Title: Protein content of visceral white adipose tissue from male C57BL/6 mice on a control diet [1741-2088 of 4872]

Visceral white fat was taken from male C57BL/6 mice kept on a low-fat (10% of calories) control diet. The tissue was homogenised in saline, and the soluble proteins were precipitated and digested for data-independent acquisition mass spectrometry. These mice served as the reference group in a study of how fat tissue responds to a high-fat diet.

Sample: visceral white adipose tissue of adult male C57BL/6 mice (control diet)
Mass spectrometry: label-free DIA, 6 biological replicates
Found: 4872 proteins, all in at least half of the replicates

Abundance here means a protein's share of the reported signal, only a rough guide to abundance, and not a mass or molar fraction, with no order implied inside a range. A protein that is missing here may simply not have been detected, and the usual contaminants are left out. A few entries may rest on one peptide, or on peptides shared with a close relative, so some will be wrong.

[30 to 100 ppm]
Aamdc Mth938 domain-containing protein [Q8R0P4]
Abi1 Abl interactor 1 [Q8CBW3]
Abracl Costars family protein ABRACL [Q4KML4]
Acacb Acetyl-CoA carboxylase 2 [E9Q4Z2]
Acot2 Acyl-coenzyme A thioesterase 2, mitochondrial [Q9QYR9]
Actn2 Alpha-actinin-2 [Q9JI91]
Adam10 Disintegrin and metalloproteinase domain-containing protein 10 [O35598]
Adissp Adipose-secreted signaling protein [Q9D1K7]
Adrb3 Beta-3 adrenergic receptor [P25962]
Adss2 Adenylosuccinate synthetase isozyme 2 [P46664]
Afg3l2 Mitochondrial inner membrane m-AAA protease component AFG3L2 [Q8JZQ2]
Agxt2 Alanine--glyoxylate aminotransferase 2, mitochondrial [Q3UEG6]
Ahcyl1 S-adenosylhomocysteine hydrolase-like protein 1 [Q80SW1]
Aip AH receptor-interacting protein [O08915]
Akap12 A-kinase anchor protein 12 [Q9WTQ5]
Alg5 Dolichyl-phosphate beta-glucosyltransferase [Q9DB25]
Amfr E3 ubiquitin-protein ligase AMFR [Q9R049]
Anks1a Ankyrin repeat and SAM domain-containing protein 1A [P59672]
Ap3d1 AP-3 complex subunit delta-1 [O54774]
Apoc1 Apolipoprotein C-I [P34928]
Arf6 ADP-ribosylation factor 6 [P62331]
Arhgap18 Rho GTPase-activating protein 18 [Q8K0Q5]
Arhgap25 Rho GTPase-activating protein 25 [Q8BYW1]
Arhgef6 Rho guanine nucleotide exchange factor 6 [Q8K4I3]
Armc10 Armadillo repeat-containing protein 10 [Q9D0L7]
Aspn Asporin [Q99MQ4]
Asrgl1 Isoaspartyl peptidase/L-asparaginase [Q8C0M9]
Atp1b1 Sodium/potassium-transporting ATPase subunit beta-1 [P14094]
Atp6ap1 V-type proton ATPase subunit S1 [Q9R1Q9]
Atp9a Probable phospholipid-transporting ATPase IIA [O70228]
Atxn2l Ataxin-2-like protein [Q7TQH0]
Babam2 BRISC and BRCA1-A complex member 2 [Q8K3W0]
Bag3 BAG family molecular chaperone regulator 3 [Q9JLV1]
Bles03 UPF0696 protein C11orf68 homolog [Q8VD62]
Bscl2 Seipin [Q9Z2E9]
C1qa Complement C1q subcomponent subunit A [P98086]
C1s1 Complement C1s-1 subcomponent [Q8CG14]
Ca4 Carbonic anhydrase 4 [Q64444]
Cd151 CD151 antigen [O35566]
Cd34 Hematopoietic progenitor cell antigen CD34 [Q64314]
Cdkn2c Cyclin-dependent kinase 4 inhibitor C [Q60772]
Ceacam10 Cell adhesion molecule CEACAM10 [Q61400]
Cers2 Ceramide synthase 2 [Q924Z4]
Chchd2 Coiled-coil-helix-coiled-coil-helix domain-containing protein 2 [Q9D1L0]
Cisd1 CDGSH iron-sulfur domain-containing protein 1 [Q91WS0]
Cisd2 CDGSH iron-sulfur domain-containing protein 2 [Q9CQB5]
Clasp1 CLIP-associating protein 1 [Q80TV8]
Clint1 Clathrin interactor 1 [Q99KN9]
Clpp ATP-dependent Clp protease proteolytic subunit, mitochondrial [O88696]
Clptm1 Putative lipid scramblase CLPTM1 [Q8VBZ3]
Cma1 Chymase [P21844]
Cmklr1 Chemerin-like receptor 1 [P97468]
Cmpk2 UMP-CMP kinase 2, mitochondrial [Q3U5Q7]
Cog1 Conserved oligomeric Golgi complex subunit 1 [Q9Z160]
Col6a6 Collagen alpha-6(VI) chain [Q8C6K9]
Commd2 COMM domain-containing protein 2 [Q8BXC6]
Commd3 COMM domain-containing protein 3 [Q63829]
Cops3 COP9 signalosome complex subunit 3 [O88543]
Cops4 COP9 signalosome complex subunit 4 [O88544]
Coq9 Ubiquinone biosynthesis protein COQ9, mitochondrial [Q8K1Z0]
Cpt1a Carnitine O-palmitoyltransferase 1, liver isoform [P97742]
Cryl1 Lambda-crystallin homolog [Q99KP3]
Csde1 Cold shock domain-containing protein E1 [Q91W50]
Ctnnb1 Catenin beta-1 [Q02248]
Ctnnd1 Catenin delta-1 [P30999]
Ctps2 CTP synthase 2 [P70303]
Ctsh Pro-cathepsin H [P49935]
Cyp51a1 Lanosterol 14-alpha demethylase [Q8K0C4]
Dcaf8 DDB1- and CUL4-associated factor 8 [Q8N7N5]
Dcps m7GpppX diphosphatase [Q9DAR7]
Dctn6 Dynactin subunit 6 [Q9WUB4]
Ddhd2 Triacylglycerol hydrolase DDHD2 [Q80Y98]
Ddx3y ATP-dependent RNA helicase DDX3Y [Q62095]
Dguok Deoxyguanosine kinase, mitochondrial [Q9QX60]
Dhrs7b Dehydrogenase/reductase SDR family member 7B [Q99J47]
Dkc1 H/ACA ribonucleoprotein complex subunit DKC1 [Q9ESX5]
Dmtn Dematin [Q9WV69]
Dnaja1 DnaJ homolog subfamily A member 1 [P63037]
Dnajc3 DnaJ homolog subfamily C member 3 [Q91YW3]
Dnajc5 DnaJ homolog subfamily C member 5 [P60904]
Dpm3 Dolichol-phosphate mannosyltransferase subunit 3 [Q9D1Q4]
Dync1li1 Cytoplasmic dynein 1 light intermediate chain 1 [Q8R1Q8]
Dynlt3 Dynein light chain Tctex-type 3 [P56387]
Ears2 Nondiscriminating glutamyl-tRNA synthetase EARS2, mitochondrial [Q9CXJ1]
Eci3 Enoyl-CoA delta isomerase 3, peroxisomal [Q78JN3]
Eea1 Early endosome antigen 1 [Q8BL66]
Efl1 Elongation factor-like GTPase 1 [Q8C0D5]
Eif2a Eukaryotic translation initiation factor 2A [Q8BJW6]
Eif2s3x Eukaryotic translation initiation factor 2 subunit 3, X-linked [Q9Z0N1]
Eif3e Eukaryotic translation initiation factor 3 subunit E [P60229]
Eif3f Eukaryotic translation initiation factor 3 subunit F [Q9DCH4]
Eif3j1 Eukaryotic translation initiation factor 3 subunit J-A [Q3UGC7]
Eif3l Eukaryotic translation initiation factor 3 subunit L [Q8QZY1]
Eif4e Eukaryotic translation initiation factor 4E [P63073]
Eif4g2 Eukaryotic translation initiation factor 4 gamma 2 [Q62448]
Eloc Elongin-C [P83940]
Elp1 Elongator complex protein 1 [Q7TT37]
Emc3 ER membrane protein complex subunit 3 [Q99KI3]
Emc4 ER membrane protein complex subunit 4 [Q9CZX9]
Emc8 ER membrane protein complex subunit 8 [O70378]
Eppk1 Epiplakin [Q8R0W0]
Eps15l1 Epidermal growth factor receptor substrate 15-like 1 [Q60902]
Epx Eosinophil peroxidase [P49290]
Ero1a ERO1-like protein alpha [Q8R180]
Ewsr1 RNA-binding protein EWS [Q61545]
F12 Coagulation factor XII [Q80YC5]
Faf2 FAS-associated factor 2 [Q3TDN2]
FAM120A Constitutive coactivator of PPAR-gamma-like protein 1 [Q6A0A9]
Fam162a Protein FAM162A [Q9D6U8]
Fam234a Protein FAM234A [Q8C0Z1]
Farsa Phenylalanine--tRNA ligase alpha subunit [Q8C0C7]
Fbln1 Fibulin-1 [Q08879]
Fbxo6 F-box only protein 6 [Q9QZN4]
Fermt3 Fermitin family homolog 3 [Q8K1B8]
Fkbp5 Peptidyl-prolyl cis-trans isomerase FKBP5 [Q64378]
Flot2 Flotillin-2 [Q60634]
Fxr2 RNA-binding protein FXR2 [Q9WVR4]
Gcc2 GRIP and coiled-coil domain-containing protein 2 [Q8CHG3]
Gclc Glutamate--cysteine ligase catalytic subunit [P97494]
Gcn1 Stalled ribosome sensor GCN1 [E9PVA8]
Gemin5 Gem-associated protein 5 [Q8BX17]
Ggps1 Geranylgeranyl pyrophosphate synthase [Q9WTN0]
Ghitm Growth hormone-inducible transmembrane protein [Q91VC9]
Gimap4 GTPase IMAP family member 4 [Q99JY3]
Golt1b Vesicle transport protein GOT1B [Q9CR60]
Gpam Glycerol-3-phosphate acyltransferase 1, mitochondrial [Q61586]
Gpm6a Neuronal membrane glycoprotein M6-a [P35802]
Gsk3b Glycogen synthase kinase-3 beta [Q9WV60]
Gusb Beta-glucuronidase [P12265]
Gvin1 Interferon-induced very large GTPase 1 [Q80SU7]
Habp2 Factor VII-activating protease [Q8K0D2]
Hacd3 Very-long-chain (3R)-3-hydroxyacyl-CoA dehydratase 3 [Q8K2C9]
Hdac5 Histone deacetylase 5 [Q9Z2V6]
Hdgf Hepatoma-derived growth factor [P51859]
Hexa Beta-hexosaminidase subunit alpha [P29416]
Hexb Beta-hexosaminidase subunit beta [P20060]
Hgsnat Heparan-alpha-glucosaminide N-acetyltransferase [Q3UDW8]
Hmbs Porphobilinogen deaminase [P22907]
Hmgcl Hydroxymethylglutaryl-CoA lyase, mitochondrial [P38060]
Hnrnpa1 Heterogeneous nuclear ribonucleoprotein A1 [P49312]
Hsd17b11 Estradiol 17-beta-dehydrogenase 11 [Q9EQ06]
Hsdl1 Inactive hydroxysteroid dehydrogenase-like protein 1 [Q8BTX9]
Icam2 Intercellular adhesion molecule 2 [P35330]
Igsf8 Immunoglobulin superfamily member 8 [Q8R366]
Il1rap Interleukin-1 receptor accessory protein [Q61730]
Ilvbl 2-hydroxyacyl-CoA lyase 2 [Q8BU33]
Impdh2 Inosine-5'-monophosphate dehydrogenase 2 [P24547]
Irgq Immunity-related GTPase family Q protein [Q8VIM9]
Isyna1 Inositol-3-phosphate synthase 1 [Q9JHU9]
Itgav Integrin alpha-V [P43406]
Itgb5 Integrin beta-5 [O70309]
Kif1c Kinesin-like protein KIF1C [O35071]
Kif5b Kinesin-1 heavy chain [Q61768]
Klhdc7a Kelch domain-containing protein 7A [A2APT9]
Kpna3 Importin subunit alpha-4 [O35344]
Kpna4 Importin subunit alpha-3 [O35343]
Kyat3 Kynurenine--oxoglutarate transaminase 3 [Q71RI9]
Lama5 Laminin subunit alpha-5 [Q61001]
Lamtor5 Ragulator complex protein LAMTOR5 [Q9D1L9]
Lbr Delta(14)-sterol reductase LBR [Q3U9G9]
Ldah Lipid droplet-associated hydrolase [Q8BVA5]
Lnpk Endoplasmic reticulum junction formation protein lunapark [Q7TQ95]
Lrrc47 Leucine-rich repeat-containing protein 47 [Q505F5]
Ltc4s Leukotriene C4 synthase [Q60860]
Lxn Latexin [P70202]
Map3k20 Mitogen-activated protein kinase kinase kinase 20 [Q9ESL4]
Mapk14 Mitogen-activated protein kinase 14 [P47811]
Mapk9 Mitogen-activated protein kinase 9 [Q9WTU6]
Mars1 Methionine--tRNA ligase, cytoplasmic [Q68FL6]
Matr3 Matrin-3 [Q8K310]
Mavs Mitochondrial antiviral-signaling protein [Q8VCF0]
Mbnl1 Muscleblind-like protein 1 [Q9JKP5]
Mecr Enoyl-[acyl-carrier-protein] reductase, mitochondrial [Q9DCS3]
Memo1 Protein MEMO1 [Q91VH6]
Mien1 Migration and invasion enhancer 1 [Q9CQ86]
Mob2 MOB kinase activator 2 [Q8VI63]
Mocos Molybdenum cofactor sulfurase [Q14CH1]
Mospd1 Motile sperm domain-containing protein 1 [Q8VEL0]
Mpst 3-mercaptopyruvate sulfurtransferase [Q99J99]
Msrb3 Methionine-R-sulfoxide reductase B3, mitochondrial [Q8BU85]
Mtdh Protein LYRIC [Q80WJ7]
Mtnd5 NADH-ubiquinone oxidoreductase chain 5 [P03921]
Mtx2 Metaxin-2 [O88441]
Mup3 Major urinary protein 3 [P04939]
Myo1d Unconventional myosin-Id [Q5SYD0]
Myo7a Unconventional myosin-VIIa [P97479]
Myof Myoferlin [Q69ZN7]
Naalad2 N-acetylated-alpha-linked acidic dipeptidase 2 [Q9CZR2]
Ndufa11 NADH dehydrogenase [ubiquinone] 1 alpha subcomplex subunit 11 [Q9D8B4]
Ndufa5 NADH dehydrogenase [ubiquinone] 1 alpha subcomplex subunit 5 [Q9CPP6]
Ndufa6 NADH dehydrogenase [ubiquinone] 1 alpha subcomplex subunit 6 [Q9CQZ5]
Ndufab1 Acyl carrier protein, mitochondrial [Q9CR21]
Ndufb5 NADH dehydrogenase [ubiquinone] 1 beta subcomplex subunit 5, mitochondrial [Q9CQH3]
Ndufs6 NADH dehydrogenase [ubiquinone] iron-sulfur protein 6, mitochondrial [P52503]
Nek7 Serine/threonine-protein kinase Nek7 [Q9ES74]
Nfix Nuclear factor 1 X-type [P70257]
Nfs1 Cysteine desulfurase [Q9Z1J3]
Nfu1 NFU1 iron-sulfur cluster scaffold homolog, mitochondrial [Q9QZ23]
Ngly1 Peptide-N(4)-(N-acetyl-beta-glucosaminyl)asparagine amidase [Q9JI78]
Niban2 Protein Niban 2 [Q8R1F1]
Nipsnap1 Protein NipSnap homolog 1 [O55125]
Nmt1 Glycylpeptide N-tetradecanoyltransferase 1 [O70310]
Nudt19 Acyl-coenzyme A diphosphatase NUDT19 [P11930]
Nudt6 Nucleoside diphosphate-linked moiety X motif 6 [Q8CH40]
Osbp Oxysterol-binding protein 1 [Q3B7Z2]
Ostc Oligosaccharyltransferase complex subunit OSTC [Q78XF5]
P01680 Ig kappa chain V-IV region S107B
P01786 Ig heavy chain V region MOPC 47A
P04945 Ig kappa chain V-VI region NQ2-6.1
Pafah1b1 Platelet-activating factor acetylhydrolase IB subunit beta [P63005]
Pald1 Paladin [P70261]
Papss2 Bifunctional 3'-phosphoadenosine 5'-phosphosulfate synthase 2 [O88428]
Parp3 Protein mono-ADP-ribosyltransferase PARP3 [Q3ULW8]
Pcbd2 Pterin-4-alpha-carbinolamine dehydratase 2 [Q9CZL5]
Pcmt1 Protein-L-isoaspartate(D-aspartate) O-methyltransferase [P23506]
Pcnp PEST proteolytic signal-containing nuclear protein [Q6P8I4]
Pdcd4 Programmed cell death protein 4 [Q61823]
Pde3b cGMP-inhibited 3',5'-cyclic phosphodiesterase 3B [Q61409]
Pdxdc1 Pyridoxal-dependent decarboxylase domain-containing protein 1 [Q99K01]
Pecr Peroxisomal trans-2-enoyl-CoA reductase [Q99MZ7]
Pex14 Peroxisomal membrane protein PEX14 [Q9R0A0]
Pex19 Peroxisomal biogenesis factor 19 [Q8VCI5]
Pex3 Peroxisomal biogenesis factor 3 [Q9QXY9]
Pfdn2 Prefoldin subunit 2 [O70591]
Pfkfb1 6-phosphofructo-2-kinase/fructose-2,6-bisphosphatase 1 [P70266]
Pfn2 Profilin-2 [Q9JJV2]
Phkb Phosphorylase b kinase regulatory subunit beta [Q7TSH2]
Pi4ka Phosphatidylinositol 4-kinase alpha [E9Q3L2]
Pigk GPI-anchor transamidase [Q9CXY9]
Pigs GPI-anchor transamidase component PIGS [Q6PD26]
Pklr Pyruvate kinase PKLR [P53657]
Pkn1 Serine/threonine-protein kinase N1 [P70268]
Plbd1 Phospholipase B-like 1 [Q8VCI0]
Plscr3 Phospholipid scramblase 3 [Q9JIZ9]
Pltp Phospholipid transfer protein [P55065]
Pofut1 GDP-fucose protein O-fucosyltransferase 1 [Q91ZW2]
Pofut2 GDP-fucose protein O-fucosyltransferase 2 [Q8VHI3]
Poldip2 Polymerase delta-interacting protein 2 [Q91VA6]
Ppid Peptidyl-prolyl cis-trans isomerase D [Q9CR16]
Ppm1f Protein phosphatase 1F [Q8CGA0]
Ppp1cb Serine/threonine-protein phosphatase PP1-beta catalytic subunit [P62141]
Ppp1r12a Protein phosphatase 1 regulatory subunit 12A [Q9DBR7]
Ppp1r7 Protein phosphatase 1 regulatory subunit 7 [Q3UM45]
Ppp3cb Serine/threonine-protein phosphatase 2B catalytic subunit beta isoform [P48453]
Prpf8 Pre-mRNA-processing-splicing factor 8 [Q99PV0]
Prrc1 Protein PRRC1 [Q3UPH1]
Psmc4 26S proteasome regulatory subunit 6B [P54775]
Psmd12 26S proteasome non-ATPase regulatory subunit 12 [Q9D8W5]
Psmd4 26S proteasome non-ATPase regulatory subunit 4 [O35226]
Psmf1 Proteasome inhibitor PI31 subunit [Q8BHL8]
Pten Phosphatidylinositol 3,4,5-trisphosphate 3-phosphatase and dual-specificity protein phosphatase PTEN [O08586]
Pxdn Peroxidasin homolog [Q3UQ28]
Pym1 Partner of Y14 and mago [Q8CHP5]
Rab32 Ras-related protein Rab-32 [Q9CZE3]
Rab9a Ras-related protein Rab-9A [Q9R0M6]
Rasip1 Ras-interacting protein 1 [Q3U0S6]
Rbck1 RanBP-type and C3HC4-type zinc finger-containing protein 1 [Q9WUB0]
Rbm25 RNA-binding protein 25 [B2RY56]
Rbpms RNA-binding protein with multiple splicing [Q9WVB0]
Rcc2 Protein RCC2 [Q8BK67]
Rdh14 Retinol dehydrogenase 14 [Q9ERI6]
Rpap1 RNA polymerase II-associated protein 1 [Q80TE0]
Rpl10a Large ribosomal subunit protein uL1 [P53026]
Rpl9 Large ribosomal subunit protein uL6 [P51410]
RtcA RNA 3'-terminal phosphate cyclase [Q9D7H3]
S100a13 Protein S100-A13 [P97352]
Sae1 SUMO-activating enzyme subunit 1 [Q9R1T2]
Sarnp SAP domain-containing ribonucleoprotein [Q9D1J3]
Scamp2 Secretory carrier-associated membrane protein 2 [Q9ERN0]
Serpinf1 Pigment epithelium-derived factor [P97298]
Sf3b3 Splicing factor 3B subunit 3 [Q921M3]
Sgpl1 Sphingosine-1-phosphate lyase 1 [Q8R0X7]
Sh3bgrl3 SH3 domain-binding glutamic acid-rich-like protein 3 [Q91VW3]
Sh3gl1 Endophilin-A2 [Q62419]
Shmt2 Serine hydroxymethyltransferase, mitochondrial [Q9CZN7]
Sidt2 SID1 transmembrane family member 2 [Q8CIF6]
Sirt2 NAD-dependent protein deacetylase sirtuin-2 [Q8VDQ8]
Skt Sickle tail protein [A2AQ25]
Slc12a9 Solute carrier family 12 member 9 [Q99MR3]
Slc25a24 Mitochondrial adenyl nucleotide antiporter SLC25A24 [Q8BMD8]
Slc44a2 Choline transporter-like protein 2 [Q8BY89]
Slc4a4 Electrogenic sodium bicarbonate cotransporter 1 [O88343]
Slc66a3 Solute carrier family 66 member 3 [Q8C6U2]
Smap1 Stromal membrane-associated protein 1 [Q91VZ6]
Smpd2 Sphingomyelin phosphodiesterase 2 [O70572]
Snrpe Small nuclear ribonucleoprotein E [P62305]
Snx6 Sorting nexin-6 [Q6P8X1]
Sorbs2 Sorbin and SH3 domain-containing protein 2 [Q3UTJ2]
Spag9 C-Jun-amino-terminal kinase-interacting protein 4 [Q58A65]
Spcs3 Signal peptidase complex subunit 3 [Q6ZWQ7]
Sptb Spectrin beta chain, erythrocytic [P15508]
Src Proto-oncogene tyrosine-protein kinase Src [P05480]
Srrt Serrate RNA effector molecule homolog [Q99MR6]
Srsf6 Serine/arginine-rich splicing factor 6 [Q3TWW8]
Stat5a Signal transducer and activator of transcription 5A [P42230]
Stoml2 Stomatin-like protein 2, mitochondrial [Q99JB2]
Strn Striatin [O55106]
Stx7 Syntaxin-7 [O70439]
Surf1 Surfeit locus protein 1 [P09925]
Tacc1 Transforming acidic coiled-coil-containing protein 1 [Q6Y685]
Tap2 Antigen peptide transporter 2 [P36371]
Tas2r40 Taste receptor type 2 member 40 [Q7TQB8]
Tax1bp3 Tax1-binding protein 3 [Q9DBG9]
Tbc1d17 TBC1 domain family member 17 [Q8BYH7]
Tgfb1i1 Transforming growth factor beta-1-induced transcript 1 protein [Q62219]
Tjp1 Tight junction protein 1 [P39447]
Tmx1 Thioredoxin-related transmembrane protein 1 [Q8VBT0]
Tns2 Tensin-2 [Q8CGB6]
Tollip Toll-interacting protein [Q9QZ06]
Tom1 Target of Myb1 membrane trafficking protein [O88746]
Tomm20 Mitochondrial import receptor subunit TOM20 homolog [Q9DCC8]
Tomm22 Mitochondrial import receptor subunit TOM22 homolog [Q9CPQ3]
Tomm70 Mitochondrial import receptor subunit TOM70 [Q9CZW5]
Top1 DNA topoisomerase 1 [Q04750]
Tpmt Thiopurine S-methyltransferase [O55060]
Tpp2 Tripeptidyl-peptidase 2 [Q64514]
Tppp3 Tubulin polymerization-promoting protein family member 3 [Q9CRB6]
Trappc11 Trafficking protein particle complex subunit 11 [B2RXC1]
Trmt112 Multifunctional methyltransferase subunit TRM112-like protein [Q9DCG9]
Tubb3 Tubulin beta-3 chain [Q9ERD7]
Txndc9 Thioredoxin domain-containing protein 9 [Q9CQ79]
U2af1 Splicing factor U2AF 35 kDa subunit [Q9D883]
Uap1 UDP-N-acetylhexosamine pyrophosphorylase [Q91YN5]
Uba6 Ubiquitin-like modifier-activating enzyme 6 [Q8C7R4]
Ube2r2 Ubiquitin-conjugating enzyme E2 R2 [Q6ZWZ2]
Ubxn1 UBX domain-containing protein 1 [Q922Y1]
Ubxn4 UBX domain-containing protein 4 [Q8VCH8]
Uchl5 Ubiquitin carboxyl-terminal hydrolase isozyme L5 [Q9WUP7]
Ugt1a7 UDP-glucuronosyltransferase 1A7 [Q6ZQM8]
Unc119 Protein unc-119 homolog A [Q9Z2R6]
Upk3b Uroplakin-3b [Q80YF6]
Uqcrb Cytochrome b-c1 complex subunit 7 [Q9D855]
Uros Uroporphyrinogen-III synthase [P51163]
Vamp3 Vesicle-associated membrane protein 3 [P63024]
Vcan Versican core protein [Q62059]
Vkorc1l1 Vitamin K epoxide reductase complex subunit 1-like protein 1 [Q6TEK5]
Vps11 Vacuolar protein sorting-associated protein 11 homolog [Q91W86]
Vps4a Vacuolar protein sorting-associated protein 4A [Q8VEJ9]
Vwa8 von Willebrand factor A domain-containing protein 8 [Q8CC88]
Wbp2 WW domain-binding protein 2 [P97765]
Wdr12 Ribosome biogenesis protein WDR12 [Q9JJA4]
Wdr13 WD repeat-containing protein 13 [Q91V09]
Wls Protein wntless homolog [Q6DID7]
Xpo1 Exportin-1 [Q6P5F9]
Yars1 Tyrosine--tRNA ligase, cytoplasmic [Q91WQ3]
Ybx3 Y-box-binding protein 3 [Q9JKB3]
Yipf5 Protein YIPF5 [Q9EQQ2]
Znf185 Zinc finger protein 185 [Q62394]